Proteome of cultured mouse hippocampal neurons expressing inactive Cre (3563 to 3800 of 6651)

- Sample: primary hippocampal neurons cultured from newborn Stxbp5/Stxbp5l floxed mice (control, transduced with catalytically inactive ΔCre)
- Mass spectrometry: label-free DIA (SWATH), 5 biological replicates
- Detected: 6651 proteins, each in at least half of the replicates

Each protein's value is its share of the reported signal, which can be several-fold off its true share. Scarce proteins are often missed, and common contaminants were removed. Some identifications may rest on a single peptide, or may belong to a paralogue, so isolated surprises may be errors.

Bcl2 (Apoptosis regulator Bcl-2) [P10417]: 40 ppm; Tp53rkb (EKC/KEOPS complex subunit Tp53rkb) [Q99PW4]: 40 ppm; Mrpl15 (Large ribosomal subunit protein uL15m) [Q9CPR5]: 40 ppm; Rufy2 (RUN and FYVE domain-containing protein 2) [Q8R4C2]: 40 ppm; Bdh2 (Dehydrogenase/reductase SDR family member 6) [Q8JZV9]: 40 ppm; Magi1 (Membrane-associated guanylate kinase, WW and PDZ domain-containing protein 1) [Q6RHR9]: 40 ppm; Cpped1 (Serine/threonine-protein phosphatase CPPED1) [Q8BFS6]: 40 ppm; Dpp7 (Dipeptidyl peptidase 2) [Q9ET22]: 40 ppm; Anxa1 (Annexin A1) [P10107]: 40 ppm; Isg15 (Ubiquitin-like protein ISG15) [Q64339]: 40 ppm; Pik3c3 (Phosphatidylinositol 3-kinase catalytic subunit type 3) [Q6PF93]: 40 ppm; Sltm (SAFB-like transcription modulator) [Q8CH25]: 40 ppm; Fhip2a (FHF complex subunit HOOK interacting protein 2A) [Q8CDM8]: 40 ppm; Apbb1 (Amyloid beta precursor protein binding family B member 1) [Q9QXJ1]: 40 ppm; Fgf1 (Fibroblast growth factor 1) [P61148]: 40 ppm; Tbc1d17 (TBC1 domain family member 17) [Q8BYH7]: 40 ppm; Gab1 (GRB2-associated-binding protein 1) [Q9QYY0]: 40 ppm.
Atp6v1e2 (V-type proton ATPase subunit E 2) [Q9D593]: 40 ppm; Plxnb1 (Plexin-B1) [Q8CJH3]: 40 ppm; Rabac1 (Prenylated Rab acceptor protein 1) [Q9Z0S9]: 40 ppm; Gan (Gigaxonin) [Q8CA72]: 40 ppm; Rapgef5 (Rap guanine nucleotide exchange factor 5) [Q8C0Q9]: 40 ppm; Adcy5 (Adenylate cyclase type 5) [P84309]: 39 ppm; Vasp (Vasodilator-stimulated phosphoprotein) [P70460]: 39 ppm; Grm5 (Metabotropic glutamate receptor 5) [Q3UVX5]: 39 ppm; Dock3 (Dedicator of cytokinesis protein 3) [Q8CIQ7]: 39 ppm; Pigu (GPI-anchor transamidase component PIGU) [Q8K358]: 39 ppm; Snx16 (Sorting nexin-16) [Q8C080]: 39 ppm; Slc39a6 (Zinc transporter ZIP6) [Q8C145]: 39 ppm; Sh3bp4 (SH3 domain-binding protein 4) [Q921I6]: 39 ppm; Samhd1 (Deoxynucleoside triphosphate triphosphohydrolase SAMHD1) [Q60710]: 39 ppm; Igsf3 (Immunoglobulin superfamily member 3) [Q6ZQA6]: 39 ppm; Nup155 (Nuclear pore complex protein Nup155) [Q99P88]: 39 ppm; R3hdm2 (R3H domain-containing protein 2) [Q80TM6]: 39 ppm.
Wdr12 (Ribosome biogenesis protein WDR12) [Q9JJA4]: 39 ppm; Pcdhb14 (Protocadherin beta-14) [Q6PB90]: 39 ppm; Rpl36a (Large ribosomal subunit protein eL42) [P83882]: 39 ppm; Ankrd28 (Serine/threonine-protein phosphatase 6 regulatory ankyrin repeat subunit A) [Q505D1]: 39 ppm; Mia2 (Melanoma inhibitory activity protein 2) [Q91ZV0]: 39 ppm; Csnk1g2/Csnk1g3 (Casein kinase I isoform gamma-2) [Q8BVP5]: 39 ppm; Tex264 (Testis-expressed protein 264 homolog) [E9Q137]: 39 ppm; Bcat2 (Branched-chain-amino-acid aminotransferase, mitochondrial) [O35855]: 39 ppm; Utrn (Utrophin) [E9Q6R7]: 39 ppm; Syt12 (Synaptotagmin-12) [Q920N7]: 39 ppm; Mycbp2 (E3 ubiquitin-protein ligase MYCBP2) [Q7TPH6]: 39 ppm; Cacnb1 (Voltage-dependent L-type calcium channel subunit beta-1) [Q8R3Z5]: 39 ppm; Babam1 (BRISC and BRCA1-A complex member 1) [Q3UI43]: 39 ppm; Ddx3y (ATP-dependent RNA helicase DDX3Y) [Q62095]: 39 ppm; Nhlrc2 (NHL repeat-containing protein 2) [Q8BZW8]: 39 ppm; Inpp5f (Phosphatidylinositide phosphatase SAC2) [Q8CDA1]: 39 ppm; Fig4 (Polyphosphoinositide phosphatase) [Q91WF7]: 39 ppm.
Apba2 (Amyloid-beta A4 precursor protein-binding family A member 2) [P98084]: 39 ppm; Slc30a7 (Zinc transporter 7) [Q9JKN1]: 39 ppm; Plxna3 (Plexin-A3) [P70208]: 39 ppm; Gca (Grancalcin) [Q8VC88]: 39 ppm; Prkci (Protein kinase C iota type) [Q62074]: 39 ppm; Nub1 (NEDD8 ultimate buster 1) [P54729]: 39 ppm; Pitrm1 (Presequence protease, mitochondrial) [Q8K411]: 39 ppm; Lyplal1 (Lysophospholipase-like protein 1) [Q3UFF7]: 39 ppm; Shisa4 (Protein shisa-4) [Q8CA71]: 39 ppm; Chka (Choline kinase alpha) [O54804]: 39 ppm; Pdpk1 (3-phosphoinositide-dependent protein kinase 1) [Q9Z2A0]: 39 ppm; Hcn4/Hcn2/Hcn1 (Potassium/sodium hyperpolarization-activated cyclic nucleotide-gated channel 4) [O70507]: 39 ppm; Odr4 (Protein odr-4 homolog) [Q4PJX1]: 39 ppm; Qtrt1 (Queuine tRNA-ribosyltransferase catalytic subunit 1) [Q9JMA2]: 39 ppm; Rad18 (E3 ubiquitin-protein ligase RAD18) [Q9QXK2]: 39 ppm, seen in 4 of 5; Prss23 (Serine protease 23) [Q9D6X6]: 39 ppm; Wars2 (Tryptophan--tRNA ligase, mitochondrial) [Q9CYK1]: 39 ppm.
Fbxo10 (F-box only protein 10) [Q7TQF2]: 39 ppm; MGI:1917841 (Protein Njmu-R1) [Q9CYI0]: 39 ppm; Mapk14 (Mitogen-activated protein kinase 14) [P47811]: 39 ppm; Rsl1d1 (Ribosomal L1 domain-containing protein 1) [Q8BVY0]: 39 ppm; Grik2 (Glutamate receptor ionotropic, kainate 2) [P39087]: 39 ppm; Ttc5 (Tetratricopeptide repeat protein 5) [Q99LG4]: 39 ppm; Dis3l2 (DIS3-like exonuclease 2) [Q8CI75]: 38 ppm; Maged2 (MAGE domain-containing protein) [Q9ER67]: 38 ppm; Tbcel (Tubulin-specific chaperone cofactor E-like protein) [Q8C5W3]: 38 ppm; Naa20 (N-alpha-acetyltransferase 20) [P61600]: 38 ppm; Fbxo6 (F-box only protein 6) [Q9QZN4]: 38 ppm; Chid1 (Chitinase domain-containing protein 1) [Q922Q9]: 38 ppm; Smarce1 (SWI/SNF-related matrix-associated actin-dependent regulator of chromatin subfamily E member 1) [O54941]: 38 ppm; Baz1b (Tyrosine-protein kinase BAZ1B) [Q9Z277]: 38 ppm; Amdhd2 (N-acetylglucosamine-6-phosphate deacetylase) [Q8JZV7]: 38 ppm; Tbc1d10b (TBC1 domain family member 10B) [Q8BHL3]: 38 ppm; Sidt2 (SID1 transmembrane family member 2) [Q8CIF6]: 38 ppm.
Grsf1 (G-rich sequence factor 1) [Q8C5Q4]: 38 ppm; Cttnbp2nl (CTTNBP2 N-terminal-like protein) [Q99LJ0]: 38 ppm; Skic2 (Superkiller complex protein 2) [Q6NZR5]: 38 ppm; Ndufaf7 (Protein arginine methyltransferase NDUFAF7, mitochondrial) [Q9CWG8]: 38 ppm; Tubgcp2 (Gamma-tubulin complex component 2) [Q921G8]: 38 ppm; Mrpl22 (Large ribosomal subunit protein uL22m) [Q8BU88]: 38 ppm; Acox3 (Peroxisomal acyl-coenzyme A oxidase 3) [Q9EPL9]: 38 ppm; Qtrt2 (Queuine tRNA-ribosyltransferase accessory subunit 2) [B8ZXI1]: 38 ppm; Abcb6 (ATP-binding cassette sub-family B member 6) [Q9DC29]: 38 ppm; Mon1b (Vacuolar fusion protein MON1 homolog B) [Q8BMQ8]: 38 ppm; Gar1 (H/ACA ribonucleoprotein complex subunit 1) [Q9CY66]: 38 ppm; Iba57 (Iron-sulfur cluster assembly factor IBA57, mitochondrial) [Q8CAK1]: 38 ppm; Ilvbl (2-hydroxyacyl-CoA lyase 2) [Q8BU33]: 38 ppm; Cnpy3 (Protein canopy homolog 3) [Q9DAU1]: 38 ppm; Magi2 (Membrane-associated guanylate kinase, WW and PDZ domain-containing protein 2) [Q9WVQ1]: 38 ppm; Prkab2 (5'-AMP-activated protein kinase subunit beta-2) [Q6PAM0]: 38 ppm; Cldnd1 (Claudin domain-containing protein 1) [Q9CQX5]: 38 ppm.
Mroh1 (Maestro heat-like repeat-containing protein family member 1) [E0CZ22]: 38 ppm; Adgrl3 (Adhesion G protein-coupled receptor L3) [Q80TS3]: 38 ppm; Rhot2 (Mitochondrial Rho GTPase 2) [Q8JZN7]: 38 ppm; Dhx36 (ATP-dependent DNA/RNA helicase DHX36) [Q8VHK9]: 38 ppm; Acsf3 (Malonate--CoA ligase ACSF3, mitochondrial) [Q3URE1]: 38 ppm; Rcn3 (Reticulocalbin-3) [Q8BH97]: 38 ppm; Mtif2 (Translation initiation factor IF-2, mitochondrial) [Q91YJ5]: 38 ppm; Dnajb14 (DnaJ homolog subfamily B member 14) [Q149L6]: 38 ppm; Rpa1 (Replication protein A 70 kDa DNA-binding subunit) [Q8VEE4]: 38 ppm; Rnf170 (E3 ubiquitin-protein ligase RNF170) [Q8CBG9]: 38 ppm; Lmbrd2 (G-protein coupled receptor-associated protein LMBRD2) [Q8C561]: 38 ppm; Rpap3 (RNA polymerase II-associated protein 3) [Q9D706]: 38 ppm; Stk38 (Serine/threonine-protein kinase 38) [Q91VJ4]: 38 ppm; Cert1 (Ceramide transfer protein) [Q9EQG9]: 38 ppm; Ppfia1 (Ppfia1 protein) [B2RXQ2]: 38 ppm; Borcs5 (BLOC-1-related complex subunit 5) [Q9D920]: 38 ppm; Pex6 (Peroxisomal ATPase PEX6) [Q99LC9]: 38 ppm.
Nup160 (Nuclear pore complex protein Nup160) [Q9Z0W3]: 38 ppm; Far1 (Fatty acyl-CoA reductase 1) [Q922J9]: 38 ppm; Klhl22 (Kelch-like protein 22) [Q99JN2]: 38 ppm; Dnajb2 (DnaJ homolog subfamily B member 2) [Q9QYI5]: 38 ppm; Bcar1 (Breast cancer anti-estrogen resistance protein 1) [Q61140]: 38 ppm; Fn1 (Fibronectin) [P11276]: 38 ppm; Fxr2 (RNA-binding protein FXR2) [Q9WVR4]: 38 ppm; Wdr45 (WD repeat domain phosphoinositide-interacting protein 4) [Q91VM3]: 38 ppm; Zfyve1 (Zinc finger FYVE domain-containing protein 1) [Q810J8]: 37 ppm; Tbl2 (Transducin beta-like protein 2) [Q9R099]: 37 ppm; Dus3l (tRNA-dihydrouridine(47) synthase [NAD(P)(+)]-like) [Q91XI1]: 37 ppm; Mri1 (Methylthioribose-1-phosphate isomerase) [Q9CQT1]: 37 ppm; Rasgrp2 (RAS guanyl-releasing protein 2) [Q9QUG9]: 37 ppm; Ube2e1/Ube2e3/Ube2e2 (Ubiquitin-conjugating enzyme E2 E1) [P52482]: 37 ppm; Myo1b (Unconventional myosin-Ib) [P46735]: 37 ppm; Wasf2 (Actin-binding protein WASF2) [Q8BH43]: 37 ppm; Ifitm2/Ifitm3 (Interferon-induced transmembrane protein 2) [Q99J93]: 37 ppm.
Rhog (Rho-related GTP-binding protein RhoG) [P84096]: 37 ppm; Mrpl53 (Large ribosomal subunit protein mL53) [Q9D1H8]: 37 ppm; Hmbs (Porphobilinogen deaminase) [P22907]: 37 ppm; Slc44a1 (Choline transporter-like protein 1) [Q6X893]: 37 ppm; Mcur1 (Mitochondrial calcium uniporter regulator 1) [Q9CXD6]: 37 ppm; Akt2 (RAC-beta serine/threonine-protein kinase) [Q60823]: 37 ppm; Ubac1 (Ubiquitin-associated domain-containing protein 1) [Q8VDI7]: 37 ppm; Nup58 (Nucleoporin p58/p45) [Q8R332]: 37 ppm; Shroom3 (Protein Shroom3) [Q9QXN0]: 37 ppm; Arhgap32 (Rho GTPase-activating protein 32) [Q811P8]: 37 ppm; Bsdc1 (BSD domain-containing protein 1) [Q80Y55]: 37 ppm; Magee1 (Melanoma-associated antigen E1) [Q6PCZ4]: 37 ppm; Adcy9 (Adenylate cyclase type 9) [P51830]: 37 ppm; Shc3 (SHC-transforming protein 3) [Q61120]: 37 ppm; Rpl22l1 (Ribosomal protein eL22-like 1) [Q9D7S7]: 37 ppm; Diaph2 (Protein diaphanous homolog 2) [O70566]: 37 ppm; Tom1l1 (TOM1-like protein 1) [Q923U0]: 37 ppm.
Elac2 (Zinc phosphodiesterase ELAC protein 2) [Q80Y81]: 37 ppm; Mast1 (Microtubule-associated serine/threonine-protein kinase 1) [Q9R1L5]: 37 ppm; Armh3 (Armadillo-like helical domain-containing protein 3) [Q6PD19]: 37 ppm; Fam98c (Family with sequence similarity 98, member C) [E9PYD1]: 37 ppm; Gstt1 (Glutathione S-transferase theta-1) [Q64471]: 37 ppm; Grm7 (Metabotropic glutamate receptor 7) [Q68ED2]: 37 ppm; Amt (Aminomethyltransferase, mitochondrial) [Q8CFA2]: 37 ppm; Ip6k1 (Inositol hexakisphosphate kinase 1) [Q6PD10]: 37 ppm; Tecpr1 (Tectonin beta-propeller repeat-containing protein 1) [Q80VP0]: 37 ppm; Rftn2 (Raftlin-2) [Q8CHX7]: 37 ppm; Nolc1 (Nucleolar and coiled-body phosphoprotein 1) [E9Q5C9]: 37 ppm; Extl2 (Exostosin-like 2) [Q9ES89]: 37 ppm; Phka1 (Phosphorylase b kinase regulatory subunit alpha, skeletal muscle isoform) [P18826]: 37 ppm; Rab8b (Ras-related protein Rab-8B) [P61028]: 37 ppm; Anapc5 (Anaphase-promoting complex subunit 5) [Q8BTZ4]: 37 ppm; Nfix (Nuclear factor 1 X-type) [P70257]: 37 ppm; Mcrip1 (Mapk-regulated corepressor-interacting protein 1) [Q3UGS4]: 37 ppm.
Plcl2 (Inactive phospholipase C-like protein 2) [Q8K394]: 37 ppm; Nit1 (Deaminated glutathione amidase) [Q8VDK1]: 36 ppm; Glrx5 (Glutaredoxin-related protein 5, mitochondrial) [Q80Y14]: 36 ppm; Fuca1 (Tissue alpha-L-fucosidase) [Q99LJ1]: 36 ppm; Atp9b (Probable phospholipid-transporting ATPase IIB) [P98195]: 36 ppm; Gatad2b (Transcriptional repressor p66-beta) [Q8VHR5]: 36 ppm; Elp5 (Elongator complex protein 5) [Q99L85]: 36 ppm; Tbc1d10a (TBC1 domain family member 10A) [P58802]: 36 ppm; Fip1l1 (Pre-mRNA 3'-end-processing factor FIP1) [Q9D824]: 36 ppm; Gfod1 (Glucose-fructose oxidoreductase domain-containing protein 1) [Q3UHD2]: 36 ppm; Mrps21 (Small ribosomal subunit protein bS21m) [P58059]: 36 ppm; Srgap1 (SLIT-ROBO Rho GTPase-activating protein 1) [Q91Z69]: 36 ppm; Ctso (Cathepsin O) [Q8BM88]: 36 ppm; Chd4 (Chromodomain-helicase-DNA-binding protein 4) [Q6PDQ2]: 36 ppm; Arhgap31 (Rho GTPase-activating protein 31) [A6X8Z5]: 36 ppm; Zmiz1 (Zinc finger MIZ domain-containing protein 1) [Q6P1E1]: 36 ppm; Lrrtm1 (Leucine-rich repeat transmembrane neuronal protein 1) [Q8K377]: 36 ppm.
Ppp6r2 (Serine/threonine-protein phosphatase 6 regulatory subunit 2) [Q8R3Q2]: 36 ppm; Ccny (Cyclin-Y) [Q8BGU5]: 36 ppm; Gna12 (Guanine nucleotide-binding protein subunit alpha-12) [P27600]: 36 ppm; Cmtr1 (Cap-specific mRNA (nucleoside-2'-O-)-methyltransferase 1) [Q9DBC3]: 36 ppm; Rab1b (Ras-related protein Rab-1B) [Q9D1G1]: 36 ppm; Egfr (Epidermal growth factor receptor) [Q01279]: 36 ppm; Icam1 (Intercellular adhesion molecule 1) [P13597]: 36 ppm; Ptpmt1 (Phosphatidylglycerophosphatase and protein-tyrosine phosphatase 1) [Q66GT5]: 36 ppm; Mif4gd (MIF4G domain-containing protein) [Q3UBZ5]: 36 ppm, seen in 4 of 5; Nav3 (Neuron navigator 3) [Q80TN7]: 36 ppm; Ate1 (Arginyl-tRNA--protein transferase 1) [Q9Z2A5]: 36 ppm; Pcdha4/Pcdha7 (Protocadherin alpha-4) [O88689]: 36 ppm; Nup37 (Nucleoporin Nup37) [Q9CWU9]: 36 ppm; Ubl7 (Ubiquitin-like protein 7) [Q91W67]: 36 ppm; Mthfd2 (Bifunctional methylenetetrahydrofolate dehydrogenase/cyclohydrolase, mitochondrial) [P18155]: 36 ppm; Tmod3 (Tropomodulin-3) [Q9JHJ0]: 36 ppm; Ildr2 (Immunoglobulin-like domain-containing receptor 2) [B5TVM2]: 36 ppm.
Usp19 (Ubiquitin carboxyl-terminal hydrolase 19) [Q3UJD6]: 36 ppm; Seh1l (Nucleoporin SEH1) [Q8R2U0]: 36 ppm; Dab2ip (Disabled homolog 2-interacting protein) [Q3UHC7]: 36 ppm; Pgbd5 (PiggyBac transposable element-derived protein 5) [D3YZI9]: 36 ppm; Smpd4 (Sphingomyelin phosphodiesterase 4) [Q6ZPR5]: 36 ppm; Eci2 (Enoyl-CoA delta isomerase 2) [Q9WUR2]: 36 ppm; Hebp1 (Heme-binding protein 1) [Q9R257]: 36 ppm; Rbm5 (RNA-binding protein 5) [Q91YE7]: 36 ppm; Dennd1a (DENN domain-containing protein 1A) [Q8K382]: 36 ppm; Ppox (Protoporphyrinogen oxidase) [P51175]: 36 ppm; Golga2 (Golgin subfamily A member 2) [Q921M4]: 36 ppm; Stam2 (Signal transducing adapter molecule 2) [O88811]: 36 ppm; Dazap1 (DAZ-associated protein 1) [Q9JII5]: 36 ppm; Ubp1 (Upstream-binding protein 1) [Q811S7]: 36 ppm; H2-Q7/H2-Q8/H2-Q9 (H-2 class I histocompatibility antigen, Q7 alpha chain) [P14429]: 36 ppm; Cog5 (Conserved oligomeric Golgi complex subunit 5) [Q8C0L8]: 36 ppm; Ppp1r2 (Protein phosphatase inhibitor 2) [Q9DCL8]: 36 ppm.
Ccz1 (Vacuolar fusion protein CCZ1 homolog) [Q8C1Y8]: 36 ppm; B2m (Beta-2-microglobulin) [P01887]: 36 ppm; Ttc39c (Tetratricopeptide repeat protein 39C) [Q8VE09]: 36 ppm; Mtg1 (Mitochondrial ribosome-associated GTPase 1) [Q8R2R6]: 36 ppm; Stx4 (Syntaxin-4) [P70452]: 36 ppm; Pex5l (PEX5-related protein) [Q8C437]: 36 ppm; L2hgdh (L-2-hydroxyglutarate dehydrogenase, mitochondrial) [Q91YP0]: 36 ppm; Myl6b (Myosin light chain 6B) [Q8CI43]: 36 ppm; Zhx2 (Zinc fingers and homeoboxes protein 2) [Q8C0C0]: 36 ppm; Minpp1 (Multiple inositol polyphosphate phosphatase 1) [Q9Z2L6]: 36 ppm; Cbfb (Core-binding factor subunit beta) [Q08024]: 36 ppm; Glmn (Glomulin) [Q8BZM1]: 36 ppm; Zer1 (Protein zer-1 homolog) [Q80ZJ6]: 36 ppm; Ylpm1 (YLP motif-containing protein 1) [Q9R0I7]: 35 ppm; Enpp4 (Bis(5'-adenosyl)-triphosphatase enpp4) [Q8BTJ4]: 35 ppm; Kbtbd2 (Kelch repeat and BTB domain-containing protein 2) [G3X9X1]: 35 ppm; Vps41 (Vacuolar protein sorting-associated protein 41 homolog) [Q5KU39]: 35 ppm.